**Pseudomonas aeruginosa PA4853, Putative Fis-like DNA-binding protein**

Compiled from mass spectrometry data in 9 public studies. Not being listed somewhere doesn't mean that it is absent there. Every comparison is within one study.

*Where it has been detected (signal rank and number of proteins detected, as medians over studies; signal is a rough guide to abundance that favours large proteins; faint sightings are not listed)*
- cultured cells	no. 1400 of 3300 (7 studies, 530 to 2200)
- cultured cells (Pseudomonas aeruginosa with Pseudomonas phage phiKZ)	no. 1700 of 3300 (1 study)
- intracellular in epithelial cells (Pseudomonas aeruginosa with Homo sapiens)	no. 2900 of 4200 (1 study)

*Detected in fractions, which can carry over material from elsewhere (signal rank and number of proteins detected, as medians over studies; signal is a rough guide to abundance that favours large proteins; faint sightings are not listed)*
- cultured cells, soluble fraction	no. 480 of 2200 (1 study)

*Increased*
- Pseudomonas aeruginosa PAO1 cells; 10 µM D3 vs DMSO: 2.1-fold (n=4)

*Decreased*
- Pseudomonas aeruginosa clinical isolate LESB58 grown in cation-adjusted Mueller-Hinton broth; carbenicillin (4 h) vs untreated 4 h control: 1.8-fold (n=4)
- Pseudomonas aeruginosa cultured in LB medium to early stationary phase; oxaborole-resistant mutant 5 vs wild type: 1.9-fold (n=4)